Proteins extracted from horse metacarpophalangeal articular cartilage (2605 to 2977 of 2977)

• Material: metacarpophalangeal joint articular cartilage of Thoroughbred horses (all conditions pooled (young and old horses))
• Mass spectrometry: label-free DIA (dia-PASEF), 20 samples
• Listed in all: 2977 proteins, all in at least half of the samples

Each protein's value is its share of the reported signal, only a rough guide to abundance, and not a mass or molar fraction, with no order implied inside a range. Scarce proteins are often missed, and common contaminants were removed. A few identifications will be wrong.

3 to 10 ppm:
High mobility group nucleosome binding domain 5 (A0A3Q2I1J3); AP2 associated kinase 1 (AAK1) [F7B0G7]; Abhydrolase domain containing 14A (ABHD14A) [F6WFS9]; Abl interactor 2 (ABI2) [A0A3Q2HM56]; short-chain acyl-CoA dehydrogenase (ACADS) [A0A3Q2H021]; Acyl-CoA thioesterase 9 (ACOT9) [A0A9L0S5Q0]; Lysosomal acid phosphatase (ACP2) [A0A9L0S512]; Tartrate-resistant acid phosphatase type 5 (ACP5) [F6WFF6]; Actin related protein 10 (ACTR10) [A0A5F5PR33]; ADAMTS like 3 (ADAMTSL3) [A0A9L0R7J2]; ArfGAP with dual PH domains 2 (ADAP2) [F6VKH2]; Adducin 1 (ADD1) [A0A3Q2H191]; Afadin, adherens junction formation factor (AFDN) [A0A3Q2L1F7]; ArfGAP with FG repeats 1 (AGFG1) [A0A9L0RHF0]; AT-hook containing transcription factor 1 (AHCTF1) [A0A9L0TNI0]; A-kinase anchoring protein 13 (AKAP13) [A0A3Q2HKW2]; non-specific serine/threonine protein kinase (AKT2) [F6RGP1]; aldehyde dehydrogenase (NAD(+)) (ALDH1A1) [A0A3Q2KZJ6]; Ankyrin repeat and MYND domain containing 2 (ANKMY2) [F7A273]; Anoctamin (ANO6) [A0A9L0S1N2]; Anosmin 1 (ANOS1) [A0A3Q2H5P5]; aldehyde oxidase (AOX1) [F7DBR0]; Adaptor protein, phosphotyrosine interacting with PH domain and leucine zipper 2 (APPL2) [A0A9L0S5X1]; Aprataxin (APTX) [A0A3Q2L6G4]; ArfGAP with RhoGAP domain, ankyrin repeat and PH domain 1 (ARAP1) [A0A3Q2HRV6]; ADP ribosylation factor guanine nucleotide exchange factor 2 (ARFGEF2) [F6X4A3]; Arginase (ARG1) [A0A9L0T6I4]; RBR-type E3 ubiquitin transferase (ARIH1) [A0A3Q2KV13].
Armadillo repeat containing 10 (ARMC10) [A0A9L0RAB4]; Armadillo repeat containing 6 (ARMC6) [F7AII9]; Armadillo repeat containing X-linked 3 (ARMCX3) [F6TMP3]; Arylsulfatase K (ARSK) [F6PQA7]; Endoplasmic reticulum transmembrane helix translocase (ATP13A1) [A0A9L0RVN2]; Ataxin-10 (ATXN10) [A0A9L0RX67]; Ataxin 2 (ATXN2) [A0A5F5PRH3]; Brain abundant membrane attached signal protein 1 (BASP1) [A0A5F5PF14]; 2-oxoisovalerate dehydrogenase subunit alpha (BCKDHA) [F6SJ93]; BCL2 associated transcription factor 1 (BCLAF1) [A0A3Q2I4H0]; Biogenesis of lysosome-related organelles complex 1 subunit 1 (BLOC1S1) [A0A3Q2GSV1]; Chromosome 13 C7orf50 homolog (C13H7orf50) [A0A9L0R8N5]; Carbonic anhydrase 8 (CA8) [A0A9L0T2Y1]; Calmodulin regulated spectrin associated protein family member 2 (CAMSAP2) [A0A3Q2HJE3]; Caspase recruitment domain family member 19 (CARD19) [F7C420]; Coiled-coil domain containing 6 (CCDC6) [A0A9L0S9Z4]; Superoxide dismutase copper chaperone (CCS) [A0A9L0R7W9]; CD2 cytoplasmic tail binding protein 2 (CD2BP2) [F7BW32]; CDV3 homolog (CDV3) [A0A3Q2H2J8]; Ceramide transfer protein (CERT1) [F6RJD9]; Centrin 2 (CETN2) [A0A3Q2GW16]; Coiled-coil-helix-coiled-coil-helix domain containing 2 (CHCHD2) [A0A9L0TLA4]; Cysteine and histidine-rich domain-containing protein 1 (CHORDC1) [F6XZX6]; Chordin (CHRD) [A0A9L0S7W3]; Creatine kinase B-type (CKB) [A0A9L0S9S1]; Cytoplasmic linker associated protein 1 (CLASP1) [F6YU58]; CAP-Gly domain containing linker protein 1 (CLIP1) [A0A3Q2HLV0]; ATP-dependent Clp protease proteolytic subunit (CLPP) [F6UF15].
Calsyntenin 1 (CLSTN1) [F7CPZ3]; CKLF like MARVEL transmembrane domain containing 7 (CMTM7) [A0A9L0T2C2]; CCR4-NOT transcription complex subunit 1 (CNOT1) [F7D065]; Canopy FGF signaling regulator 4 (CNPY4) [A0A9L0RWT0]; Conserved oligomeric Golgi complex subunit 3 (COG3) [A0A9L0SLS9]; Conserved oligomeric Golgi complex subunit 7 (COG7) [A0A9L0RLK9]; Collagen type VI alpha 5 chain (COL6A5) [F6W5N9]; COMM domain-containing protein 3 (COMMD3) [F6R682]; COP9 signalosome subunit 7A (COPS7A) [A0A9L0TN78]; ADF-H domain-containing protein (COTL1) [A0A9L0RRM0]; Protein cereblon (CRBN) [F6VJQ3]; Cystatin E/M (CST6) [A0A9L0R179]; Cystatin A (CSTA) [F6YCC0]; RNA polymerase II subunit A C-terminal domain phosphatase (CTDP1) [F6WRF7]; Collagen triple helix repeat containing 1 (CTHRC1) [A0A9L0RUN0]; Cathepsin V (CTSV) [F7BPX8]; Cullin 1 (CUL1) [A0A9L0RG66]; Cullin 4B (CUL4B) [A0A9L0RE81]; Cytochrome b5 reductase 1 (CYB5R1) [A0A9L0RD91]; DDB1 and CUL4 associated factor 7 (DCAF7) [A0A5F5PQY6]; Dachsous cadherin-related 1 (DCHS1) [F6XB32]; DDRGK domain-containing protein 1 (DDRGK1) [F7C940]; RNA helicase (DDX27) [A0A9L0TL27]; RNA helicase (DDX47) [A0A3Q2KQR1]; RNA helicase (DDX50) [F6VBJ1]; RNA helicase (DHX9) [F6UTW6]; DnaJ heat shock protein family (Hsp40) member A3 (DNAJA3) [F6QBH0]; DnaJ heat shock protein family (Hsp40) member C11 (DNAJC11) [A0A3Q2H4J2].
Deoxynucleotidyltransferase terminal-interacting protein 1 (DNTTIP1) [A0A5F5PM43]; Diphthine--ammonia ligase (DPH6) [A0A9L0SAG8]; Dystonin (DST) [A0A3Q2HLS8]; Endothelial differentiation related factor 1 (EDF1) [F6REL2]; Ephrin-B1 (EFNB1) [F6RPT6]; Eukaryotic translation initiation factor 4B (EIF4B) [A0A5F5PKQ6]; Elongator complex protein 1 (ELP1) [A0A9L0RD68]; ER membrane protein complex subunit 3 (EMC3) [A0A9L0S9W8]; Endonuclease domain containing 1 (ENDOD1) [F6RVV9]; Endoglin (ENG) [A0A3Q2HJG4]; phosphopyruvate hydratase (ENO2) [A0A3Q2IB37]; Protein 4.1 (EPB41) [F6UPJ3]; MHC class I antigen 3.7 (EQMCE1) [A0A3Q2GX72]; Erlin (ERLIN1) [A0A3Q2GVX9]; Extended synaptotagmin 1 (ESYT1) [A0A9L0S221]; Electron transfer flavoprotein-ubiquinone oxidoreductase (ETFDH) [A0A5F5PFF0]; Exosome component 10 (EXOSC10) [A0A9L0SX35]; Exosome component 2 (EXOSC2) [F6V445]; Exosome component 6 (EXOSC6) [A0A3Q2L3S5]; Fas associated factor 1 (FAF1) [A0A9L0TCQ5]; Family with sequence similarity 177 member A1 (FAM177A1) [F6SS87]; F-BAR domain only protein 2 (FCHO2) [A0A3Q2H584]; Ferrochelatase (FECH) [F6SY68]; Flap endonuclease 1 (FEN1) [F6RSE3]; Fin bud initiation factor homolog (FIBIN) [A4UZ23]; Forkhead box protein O1 (FOXO1) [F6VYT3]; Golgi brefeldin A resistant guanine nucleotide exchange factor 1 (GBF1) [F6YYD2]; Glutamate--cysteine ligase (GCLC) [F6RB82].
GCS light chain (GCLM) [F6WKI2]; Sulfhydryl oxidase (GFER) [A0A3Q2GZW8]; Glia maturation factor (GMFG) [A0A9L0SM79]; G protein subunit alpha z (GNAZ) [A0A3Q2LQ64]; Golgin subfamily A conserved domain-containing protein (GOLGA2) [F6VC79]; Golgin A4 (GOLGA4) [A0A3Q2HL88]; Golgi reassembly stacking protein 1 (GORASP1) [F6W8U2]; Glycerol-3-phosphate dehydrogenase (GPD2) [A0A3Q2LM14]; alanine transaminase (GPT2) [A0A9L0SGH0]; GRIP1 associated protein 1 (GRIPAP1) [A0A9L0RZI5]; GrpE protein homolog 1, mitochondrial (GRPEL1) [A0A9L0SDF9]; Transcription initiation factor IIB (GTF2B) [F6PJP4]; Ral transcription factor IIi (GTF2I) [F6UCJ9]; Hexose-6-phosphate dehydrogenase/glucose 1-dehydrogenase (H6PD) [F6UHB1]; Histone acetyltransferase type B catalytic subunit (HAT1) [A0A9L0R0Q3]; HECT and RLD domain containing E3 ubiquitin protein ligase 4 (HERC4) [F6QI34]; Huntingtin interacting protein 1 related (HIP1R) [A0A5F5Q0P5]; Heat shock 70 kDa protein 13 (HSPA13) [F6Z4B4]; HSPA (Hsp70) binding protein 1 (HSPBP1) [F6U276]; Heat shock protein 105 kDa (HSPH1) [A0A5F5PI06]; Iron-sulfur cluster assembly factor IBA57 (IBA57) [F7ADX1]; Insulin like growth factor binding protein 7 (IGFBP7) [F6RIZ2]; Interleukin 20 receptor subunit beta (IL20RB) [A0A5F5PPH3]; 2-hydroxyacyl-CoA lyase 2 (ILVBL) [F6QMZ5]; IMP U3 small nucleolar ribonucleoprotein 3 (IMP3) [A0A3Q2GXM6]; Protein IMPACT (IMPACT) [F7CJV0]; Importin 4 (IPO4) [F6Q4X9]; IQ motif containing GTPase activating protein 2 (IQGAP2) [F6V6L8].
Interferon regulatory factor 2 binding protein 2 (IRF2BP2) [F6VPN9]; Interferon regulatory factor 2 binding protein like (IRF2BPL) [F6Z2Q6]; Interferon regulatory factor 3 (IRF3) [F7CTT2]; Inositol-3-phosphate synthase 1 (ISYNA1) [A0A9L0QXY4]; Inter-alpha-trypsin inhibitor heavy chain H3 (ITIH3) [F7AE68]; Integral membrane protein 2 (ITM2B) [A0A9L0S909]; Inositol 1,4,5-trisphosphate receptor (ITPR2) [A0A5F5PS97]; ITPR interacting domain containing 2 (ITPRID2) [A0A9L0TRG6]; Tyrosine-protein kinase (JAK1) [A0A3Q2HL76]; Transcription factor JunB (JUNB) [F6Y5A4]; KN motif and ankyrin repeat domain-containing protein 2 (KANK2) [A0A3Q2L1H9]; Kinesin family member 21A (KIF21A) [F6X8X0]; LEM domain containing 3 (LEMD3) [A0A9L0TEQ7]; Mitochondrial proton/calcium exchanger protein (LETM1) [A0A9L0RB93]; Cytochrome b-c1 complex subunit 6 (LOC100051878) [A0A9L0TQM9]; Protein S100-A9 (LOC100061663) [A0A3Q2H830]; Pregnancy zone protein (LOC100061763) [F6REX3]; FAM21/CAPZIP domain-containing protein (LOC100062210) [A0A5F5PKL3]; NmrA-like domain-containing protein (LOC100067916) [A0A9L0SLD8]; Lysyl oxidase like 1 (LOXL1) [F6UJX6]; Leucine rich repeat containing 1 (LRRC1) [A0A3Q2HHR6]; Lactotransferrin (LTF) [O77811]; Mannose-6-phosphate receptor, cation dependent (M6PR) [F6XLB9]; Protein MAK16 homolog (MAK16) [A0A9L0TBR6]; Amine oxidase (MAOB) [Q5NU31]; mitogen-activated protein kinase kinase (MAP2K3) [A0A3Q2HFD1]; mitogen-activated protein kinase kinase (MAP2K4) [A0A5F5PRU9]; non-specific serine/threonine protein kinase (MARK2) [A0A9L0RDN8].
Midkine (MDK) [A0A9L0S772]; Methyltransferase like 27 (METTL27) [A0A3Q2KQG7]; Maltase-glucoamylase (MGAM) [A0A3Q2LDB5]; Methylated-DNA--protein-cysteine methyltransferase (MGMT) [A0A9L0RPL9]; F-actin monooxygenase (MICAL1) [F7DYV8]; Multiple inositol polyphosphate phosphatase 1 (MINPP1) [A0A9L0TIY7]; Molybdenum cofactor sulfurase (MOCOS) [A0A3Q2I7U0]; Protein MON2 homolog (MON2) [A0A3Q2LF65]; MORC family CW-type zinc finger 2 (MORC2) [A0A3Q2HH86]; Mitochondrial ribosomal protein L12 (MRPL12) [F6XAD7]; Cytochrome c oxidase subunit 2 (MT-CO2) [P48660]; Myotubularin-related protein 12 (MTMR12) [A0A9L0SS77]; Mtr4 exosome RNA helicase (MTREX) [A0A9L0R1K3]; Metaxin 2 (MTX2) [A0A9L0SY25]; Matrix remodeling associated 5 (MXRA5) [F6PJV0]; Myeloid differentiation primary response protein MyD88 (MYD88) [F6TAV5]; Myosin-7 (MYH7) [Q8MJU9]; Myosin light chain kinase, smooth muscle (MYLK) [A0A3Q2H2B2]; Myosin IXB (MYO9B) [F7BAH5]; N-terminal amino-acid N(alpha)-acetyltransferase NatA (NAA11) [A0A3Q2HRD2]; Nicotinate phosphoribosyltransferase (NAPRT) [F7CTR2]; Neutrophil cytosolic factor 1 (NCF1) [A0A9L0QYV6]; NADH dehydrogenase [ubiquinone] 1 alpha subcomplex subunit 9, mitochondrial (NDUFA9) [A0A9L0TKG6]; NADH dehydrogenase [ubiquinone] flavoprotein 2, mitochondrial (NDUFV2) [A0A9L0SCY5]; Na(+)/H(+) exchange regulatory cofactor NHE-RF (NHERF2) [A0A9L0TPD9]; Nipsnap homolog 1 (NIPSNAP1) [A0A3Q2H329]; Antimicrobial peptide NK-lysin (NKL) [Q8HZQ3]; Nucleoside diphosphate kinase (NME4) [F7E122].
Nucleolar and coiled-body phosphoprotein 1 (NOLC1) [F6SIH2]; Neurotrophin receptor associated death domain (NRADD) [A0A9L0TL51]; NAD(P) dependent steroid dehydrogenase-like (NSDHL) [F6V9H5]; Nth like DNA glycosylase 1 (NTHL1) [A0A9L0S6Q7]; diphosphoinositol-polyphosphate diphosphatase (NUDT4) [F7A2L7]; Nucleoporin 153 (NUP153) [A0A5F5PZ34]; Nucleoporin 155 (NUP155) [F7CDY1]; Nucleoporin NUP53 (NUP35) [A0A9L0RDJ3]; Nucleoporin 43 (NUP43) [F7ABD6]; Otoraplin (OTOR) [F7AH43]; ubiquitinyl hydrolase 1 (OTUD6B) [A0A9L0S5M6]; Prolyl 3-hydroxylase 3 (P3H3) [F6XFR0]; Inactive serine protease PAMR1 (PAMR1) [A0A3Q2I5J2]; 4'-phosphopantetheine phosphatase (PANK4) [A0A3Q2ICT0]; Polyamine oxidase (PAOX) [F7CN68]; Pyruvate carboxylase (PC) [A0A5F5PVH8]; PEST proteolytic signal-containing nuclear protein (PCNP) [A0A9L0TDJ5]; Proprotein convertase subtilisin/kexin type 1 inhibitor (PCSK1N) [A0A3Q2HJY4]; ethanolamine-phosphate cytidylyltransferase (PCYT2) [F6QCD9]; Phosphodiesterase (PDE4D) [A0A5F5PUG2]; Dihydrolipoamide acetyltransferase component of pyruvate dehydrogenase complex (PDHX) [A0A9L0SU38]; Protein-serine/threonine kinase (PDK4) [A0A9L0QYD8]; PDS5 cohesin associated factor B (PDS5B) [A0A3Q2H9V8]; PHD finger protein 2 (PHF2) [F7AS32]; Pleckstrin homology domain interacting protein (PHIP) [A0A9L0RDS5]; Phosphotyrosine interaction domain containing 1 (PID1) [A0A9L0RJD1]; 1-phosphatidylinositol 4,5-bisphosphate phosphodiesterase (PLCB3) [A0A5F5PG25]; Plexin B2 (PLXNB2) [A0A3Q2HFV7].
DNA polymerase delta interacting protein 3 (POLDIP3) [A0A9L0TU13]; DNA-directed RNA polymerase subunit (POLR2A) [A0A9L0R5H8]; DNA-directed RNA polymerase (POLR2B) [F6ZLV2]; RNA polymerase II, I and III subunit E (POLR2E) [A0A9L0TR18]; DNA-directed RNA polymerase subunit (POLR2G) [F6RG40]; POP1 homolog, ribonuclease P/MRP subunit (POP1) [F6YG28]; E3 ubiquitin-protein ligase PPP1R11 (PPP1R11) [A0A9L0TKD4]; Protein phosphatase 1 regulatory subunit 12B (PPP1R12B) [A0A5F5PKC0]; Protein phosphatase inhibitor 2 (PPP1R2) [F6QJ86]; Protein phosphatase 1 regulatory subunit 8 (PPP1R8) [F6YTY2]; Serine/threonine-protein phosphatase 2A 56 kDa regulatory subunit (PPP2R5E) [A0A9L0SXM1]; Serine/threonine-protein phosphatase (PPP6C) [F6VRC2]; Protein kinase AMP-activated non-catalytic subunit beta 2 (PRKAB2) [F6UUV8]; Protein activator of interferon induced protein kinase EIF2AK2 (PRKRA) [F6YKN4]; Paired related homeobox 1 (PRRX1) [F6WAC4]; Proteasome 26S subunit, non-ATPase 10 (PSMD10) [F6V2T7]; Proline-serine-threonine phosphatase interacting protein 2 (PSTPIP2) [A0A9L0R555]; Polypyrimidine tract binding protein 3 (PTBP3) [A0A3Q2I389]; Pumilio RNA binding family member 2 (PUM2) [A0A3Q2KX41]; Rab geranylgeranyltransferase subunit beta (RABGGTB) [A0A9L0R3F1]; RAD50 double strand break repair protein (RAD50) [F7AR56]; RAN binding protein 2 (RANBP2) [F6RGL2]; Ras association (RalGDS/AF-6) and pleckstrin homology domains 1 (RAPH1) [A0A9L0S648]; RAS p21 protein activator 1 (RASA1) [F7DJD8]; RNA binding protein fox-1 homolog 2 (RBFOX2) [A0A9L0TEB4]; Splicing factor 45 (RBM17) [F6WU24]; RNA binding motif protein 33 (RBM33) [A0A9L0RDV7]; Regulator of cell cycle (RGCC) [A0A9L0T3C2].
Regucalcin (RGN) [A0A3Q2HW82]; Ras homolog family member T1 (RHOT1) [A0A3Q2GSV3]; Regulator of microtubule dynamics protein 2 (RMDN2) [A0A9L0THX9]; Ribonuclease A D1 (RNASE6) [F7APT4]; Ribonucleoside-diphosphate reductase (RRM1) [A0A9L0TLC5]; Ribosome biogenesis regulatory protein (RRS1) [F6PSS0]; Arginine/serine-rich coiled-coil protein 2 (RSRC2) [A0A9L0SXC9]; RTF1 homolog, Paf1/RNA polymerase II complex component (RTF1) [A0A9L0TPC4]; Reticulon (RTN1) [A0A9L0THI0]; RUN and FYVE domain containing 1 (RUFY1) [A0A9L0SXY9]; S100 calcium binding protein A2 (S100A2) [A0A9L0S1U5]; Somatomedin B and thrombospondin type 1 domain containing (SBSPON) [A0A9L0TI04]; Signal peptide, CUB domain and EGF like domain containing 2 (SCUBE2) [A0A9L0RTH1]; SCY1 like pseudokinase 2 (SCYL2) [A0A3Q2I7K2]; SEC24 homolog B, COPII coat complex component (SEC24B) [A0A9L0TTT0]; SEC63 homolog, protein translocation regulator (SEC63) [A0A3Q2GWQ7]; SEH1 like nucleoporin (SEH1L) [A0A5F5PYH5]; SUMO peptidase family member, NEDD8 specific (SENP8) [F6YXM4]; SH3 and PX domains 2B (SH3PXD2B) [A0A9L0TJR0]; NAD-dependent protein deacetylase (SIRT2) [A0A3Q2H7Z7]; SLAIN motif family member 2 (SLAIN2) [A0A5F5Q2Z3]; Solute carrier family 25 member 10 (SLC25A10) [F6WAP2]; Nonsense-mediated mRNA decay factor SMG8 (SMG8) [F7DR34]; Survival of motor neuron-related-splicing factor 30 (SMNDC1) [A0A3Q2HLD0]; Biogenesis of lysosome-related organelles complex 1 subunit 7 (SNAPIN) [A0A9L0TTL9]; Alpha-synuclein (SNCA) [F6U044]; SON DNA and RNA binding protein (SON) [F7DA69]; Sorbin and SH3 domain containing 1 (SORBS1) [A0A5F5Q3H8].
Steroid receptor RNA activator 1 (SRA1) [F7CNG7]; Serine and arginine rich splicing factor 11 (SRSF11) [F6R3Q3]; protein-serine/threonine phosphatase (SSH3) [F6VQ75]; Signal transducing adaptor molecule (STAM) [A0A5F5PKJ8]; Signal transducing adaptor molecule 2 (STAM2) [A0A9L0RJV3]; StAR related lipid transfer domain containing 5 (STARD5) [F6Y093]; Stomatin like 2 (STOML2) [F6R2L2]; Sulfatase modifying factor 1 (SUMF1) [A0A5F5PLM1]; Supervillin (SVIL) [A0A3Q2H421]; Spectrin repeat containing nuclear envelope protein 1 (SYNE1) [F6RHE9]; Transforming acidic coiled-coil containing protein 2 (TACC2) [A0A3Q2HTI7]; non-specific serine/threonine protein kinase (TAOK1) [A0A3Q2GZK1]; TAP binding protein like (TAPBPL) [A0A9L0T8B0]; TBC1 domain family member 13 (TBC1D13) [A0A9L0SZS8]; Tubulin-specific chaperone D (TBCD) [A0A9L0T322]; TBL1X/Y related 1 (TBL1XR1) [F6TGI2]; TRPM8 channel associated factor 1 (TCAF1) [A0A9L0SGF3]; Transcription elongation factor (TCEA3) [F6SUM6]; Transforming growth factor beta receptor 3 (TGFBR3) [F7E1V2]; Trans-golgi network protein 2 (TGOLN2) [A0A3Q2KP35]; THAP domain-containing protein 11 (THAP11) [F6ZKJ8]; Acyl-coenzyme A thioesterase THEM4 (THEM4) [A0A3Q2HEE7]; THO complex subunit 2 (THOC2) [A0A3Q2GWC8]; TIAM Rac1 associated GEF 2 (TIAM2) [A0A3Q2H608]; Tigger transposable element derived 5 (TIGD5) [A0A9L0TCD0]; Translocase of inner mitochondrial membrane 44 (TIMM44) [A0A9L0RWT6]; Tight junction protein 1 (TJP1) [F6VAF4]; Transmembrane 7 superfamily member 2 (TM7SF2) [A0A9L0SY72].
Transmembrane protein 199 (TMEM199) [F6W5S3]; Transmembrane protein 231 (TMEM231) [F6VPK4]; Tropomodulin 1 (TMOD1) [A0A9L0T5M2]; Tumor necrosis factor alpha-induced protein 8 (TNFAIP8) [F6U4Y1]; TNF receptor superfamily member 6b (TNFRSF6B) [A0A3Q2IEK0]; Tumor protein p53 binding protein 1 (TP53BP1) [F6UBL0]; Trophoblast glycoprotein (TPBG) [A0A9L0RV36]; Tropomyosin beta chain (TPM2) [A0A3Q2ID93]; TP53RK binding protein (TPRKB) [A0A9L0TC47]; TNF receptor associated protein 1 (TRAP1) [A0A9L0RFV7]; Tripartite motif containing 25 (TRIM25) [F6TYY3]; tRNA (uracil(54)-C(5))-methyltransferase (TRMT2A) [A0A9L0RU50]; tRNA pseudouridine(55) synthase (TRUB1) [A0A9L0RGX8]; Thrombospondin type laminin G domain and EAR repeats (TSPEAR) [A0A3Q2H748]; Tubulin alpha chain (TUBAL3) [A0A3Q2HWX0]; Taxilin alpha (TXLNA) [F6VUK6]; Ubiquitin-associated domain-containing protein 1 (UBAC1) [F7BE56]; E2 ubiquitin-conjugating enzyme (UBE2G1) [F6UPR8]; UBX domain protein 7 (UBXN7) [F6W4A2]; UEV and lactate/malate dehyrogenase domains (UEVLD) [F6RMC2]; Ubiquitin carboxyl-terminal hydrolase 47 (USP47) [F6TFK4]; Protein VAC14 homolog (VAC14) [A0A3Q2I8J2]; Vav guanine nucleotide exchange factor 1 (VAV1) [F6VK33]; VPS28 subunit of ESCRT-I (VPS28) [A0A9L0RZ38]; VPS37C subunit of ESCRT-I (VPS37C) [A0A5F5PY05]; WD repeat-containing protein 44 (WDR44) [F6RVA2]; WD repeat domain, phosphoinositide interacting 1 (WIPI1) [F7ARU7]; non-specific serine/threonine protein kinase (WNK1) [A0A3Q2ID61].
Exportin 7 (XPO7) [A0A3Q2HA34]; Exportin-T (XPOT) [A0A9L0S6G3]; X-ray repair cross complementing 6 (XRCC6) [A0A9L0T295]; YTH domain-containing family protein (YTHDF3) [A0A3Q2GXB8]; Zinc finger and BTB domain containing 20 (ZBTB20) [A0A5F5Q2K9]; Zinc finger RNA-binding protein (ZFR) [A0A9L0S2X2]; Zinc finger with KRAB and SCAN domains 1 (ZKSCAN1) [A0A3Q2IAW5]; CAAX prenyl protease (ZMPSTE24) [F6WEU3]; DBIRD complex subunit ZNF326 (ZNF326) [F6SMB9]; Zinc finger protein 385B (ZNF385B) [A0A3Q2IE14]; Zinc finger protein 512 (ZNF512) [F7CD73]; Zinc finger Ran-binding domain-containing protein 2 (ZRANB2) [F7APL8].

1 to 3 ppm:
ArfGAP with GTPase domain, ankyrin repeat and PH domain 3 (AGAP3) [F6UJP0]; BCL2 like 13 (BCL2L13) [F6QLG3]; Chordin like 2 (CHRDL2) [A0A9L0SYU5]; Conserved oligomeric Golgi complex subunit 2 (COG2) [F6SW28]; Dehydrogenase/reductase 2 (DHRS2) [F6PQU3]; Cytoplasmic dynein 1 intermediate chain 2 (DYNC1I2) [F6VQZ8]; E74 like ETS transcription factor 2 (ELF2) [F6XE94]; Golgi associated, gamma adaptin ear containing, ARF binding protein 2 (GGA2) [A0A9L0R6L1]; Golgin subfamily A member 5 (GOLGA5) [A0A3Q2KJX3]; GTP-binding protein 1 (GTPBP1) [F7CIG3]; High mobility group nucleosome-binding domain-containing protein 3 (HMGN3) [A0A3Q2LH97]; Myotubularin related protein 9 (MTMR9) [A0A5F5PR89]; Serine/threonine-protein kinase mTOR (MTOR) [A0A9L0SNB2]; Cytosolic Fe-S cluster assembly factor NUBP1 (NUBP1) [F6T7P0]; Nuclear pore complex protein Nup85 (NUP85) [A0A9L0R246]; Oxysterol-binding protein (OSBPL8) [A0A3Q2HUR0]; Proline rich 14 (PRR14) [A0A9L0S162]; Glutamine rich 1 (QRICH1) [F7DLK0]; SKI3 subunit of superkiller complex (SKIC3) [A0A3Q2GV14]; Single-stranded DNA-binding protein (SSBP1) [F6RJN1]; Tumor protein p53 binding protein 2 (TP53BP2) [A0A9L0TU27]; Ubiquitin specific peptidase 24 (USP24) [A0A3Q2HVE8]; WD repeat domain 11 (WDR11) [F7DLI3]; XPC complex subunit, DNA damage recognition and repair factor (XPC) [F6VJR1]; 5'-3' exoribonuclease (XRN2) [F6UH56].